== Arln (Sarcoplasmic/endoplasmic reticulum calcium ATPase regulator ARLN) in Mus musculus [Q99M08] ==

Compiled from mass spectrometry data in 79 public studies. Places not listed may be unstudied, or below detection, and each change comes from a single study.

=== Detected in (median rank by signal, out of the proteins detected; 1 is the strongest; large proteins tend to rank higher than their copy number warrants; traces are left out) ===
- GT1-7 cells	no. 1000 of 4200 (1 study)
- Hepa 1-6 cells	no. 1600 of 7800 (1 study)
- peritoneal macrophages	no. 1600 of 6800 (1 study)
- Paneth cells (Mus musculus with Salmonella enterica)	no. 1500 of 4600 (1 study)
- Paneth cells	no. 1500 of 4600 (1 study)
- IMG microglial cells	no. 2200 of 7700 (2 studies, 1600 to 2800)
- brain endothelial cells	no. 2100 of 6400 (2 studies, 2000 to 2200)
- embryonic fibroblasts	no. 2300 of 6900 (9 studies, middle half 2100 to 3300)
- CD8+ T cells	no. 2200 of 5700 (5 studies, 1900 to 5000)
- Neuro-2a cells	no. 2000 of 4700 (2 studies, 450 to 3500)
- pulmonary artery smooth muscle cells	no. 1400 of 2200 (1 study)
- activated T cells	no. 1400 of 2300 (1 study)
- oocytes	no. 2000 of 3600 (2 studies, 1900 to 2100)
- Y1 cells	no. 2000 of 3400 (1 study)
- NIH-3T3 cells	no. 2600 of 5700 (1 study)
- osteoclasts	no. 2100 of 3400 (1 study)
- pancreas	no. 3100 of 7400 (2 studies, 2300 to 3900)
- full-grown oocytes	no. 2100 of 3400 (1 study)
- colon	no. 3600 of 9400 (2 studies)
- BV-2 cells	no. 3100 of 7100 (2 studies, 2700 to 3500)
- MutuDC cells	no. 3000 of 6400 (1 study)
- bone marrow-derived macrophages	no. 3000 of 6300 (3 studies, 2000 to 3300)
- embryonic stem cells	no. 2800 of 4800 (7 studies, 1000 to 3700)
- lung	no. 4100 of 9400 (2 studies, 3700 to 4500)
- hematopoietic progenitor cells	no. 3600 of 6600 (1 study)
- splenic red pulp macrophages	no. 3600 of 6400 (1 study)
- striatum	no. 3100 of 4700 (1 study)
- cytotoxic T cells	no. 3500 of 5800 (2 studies, 3200 to 3800)
- embryo	no. 3500 of 5700 (1 study)
- fibroblasts	no. 3300 of 4800 (1 study)
- gastruloids	no. 3300 of 5000 (1 study)
- astrocytes	no. 3900 of 6800 (2 studies, 3300 to 4500)
- T cells	no. 4300 of 7400 (1 study)
- pancreatic cancer cells	no. 4300 of 7100 (1 study)
- hepatoma cells	no. 4800 of 8600 (1 study)
- head	no. 4000 of 5800 (1 study)
- spinal cord macrophages	no. 4900 of 8400 (1 study)
- cardiac outflow tract	no. 4300 of 6200 (1 study)
- spleen	no. 5500 of 8600 (2 studies, 5300 to 5700)
- retina	no. 5200 of 7700 (1 study)

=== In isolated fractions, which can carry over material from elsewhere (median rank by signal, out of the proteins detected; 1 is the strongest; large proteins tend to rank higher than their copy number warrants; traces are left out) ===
- GT1-7 cells, mitochondria	no. 460 of 3400 (1 study)
- GT1-7 cells, light organelle pellet	no. 490 of 3500 (1 study)
- embryonic stem cells, nucleus	no. 1500 of 6700 (1 study)

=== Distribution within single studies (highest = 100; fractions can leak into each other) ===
- BV-2 cells 100, microglia 24
- fractions of neural stem cells: whole 100, nucleus 98, cytosol 34

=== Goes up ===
- Myc knockout vs control, in splenic follicular B cells from mice, sorted and activated in culture with anti-IgM and IL-4 for 24 h: 2.7-fold (n=3)
- activated vs naive, in primary B cells from mouse lymph nodes: quantified only in Activated control (n=3)
- Compound 27 Elovl1 inhibitor (7 days) vs vehicle, in membrane fraction of bone marrow cells from INR leukemic mice co-cultured with bone marrow endothelial cells: 1.7-fold (n=3)
- 48 h vs 0 h, in mouse embryonic stem cell-derived gastruloids: 1.9-fold (n=3)
- NPLC0393 vs no NPLC0393, both with CCl4, in liver of male C57BL/6 mice: 1.9-fold (n=3)
- postnatal day 15 vs day 10, in oocytes isolated from mouse ovaries: 1.9-fold (n=6)
- postnatal day 21 vs day 15, in oocytes isolated from mouse ovaries: 2-fold (n=6)
- imiquimod with vehicle gel vs vehicle gel only, in back skin of adult mice: quantified only in IMQ + vehicle (n=6)

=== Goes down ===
- 8-cell embryo vs 4-cell embryo, in mouse oocytes and preimplantation embryos: 1.9-fold (n=3)
- Ybx1 shRNA knockdown vs non-targeting shRNA, in mouse Ba/F3 pro-B cells expressing JAK2 V617F: 1.6-fold (n=4)
- FOXO inhibitor vs none, both under mTOR inhibitor for 2 days, in single pre-implantation mouse embryos: 2.5-fold (n=5)
- FOXK1 overexpression vs empty vector, both activated with CD3/CD28 for 48 h, in primary CD4+ T cells from mice transduced with a Foxk1 vector vs primary CD4+ T cells from mice transduced with an empty vector: 1.9-fold (n=4)
- 120 h vs 0 h, in mouse embryonic stem cell-derived gastruloids: 1.7-fold (n=3)
- CCl4 vs olive oil control, in liver of male C57BL/6 mice: 1.4-fold (n=3)
- siRNA knockdown vs negative control siRNA, in cultured NG2-positive pericytes from mouse skin: 12-fold (n=3)

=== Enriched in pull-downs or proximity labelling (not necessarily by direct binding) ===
- FZD4-BioID pull-down vs GFP-BioID pull-down, in streptavidin pull-downs of V5-FZD4-BioID from mouse bEnd.3 brain endothelial cells vs streptavidin pull-downs of GFP-BioID from mouse bEnd.3 brain endothelial cells: quantified only in FZD4 bait (n=2)

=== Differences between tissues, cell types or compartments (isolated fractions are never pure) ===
- isolated brain endothelial cells vs full brain tissue, in Mus musculus: 5-fold higher (n=4)
- Lgr5-high cells vs Lgr5-low cells, in Mus musculus: 3.2-fold lower (n=12)
- nucleus vs cytosol, in mouse neural stem cells: 2.7-fold higher (n=4)

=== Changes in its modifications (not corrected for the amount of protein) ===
- S19 phosphorylation (Q99M08): 32 °C vs 37 °C, both in 350 mOsm/l medium, in quiescent primary lung fibroblasts from mice, grown to confluence in culture: 2.6-fold lower (n=2)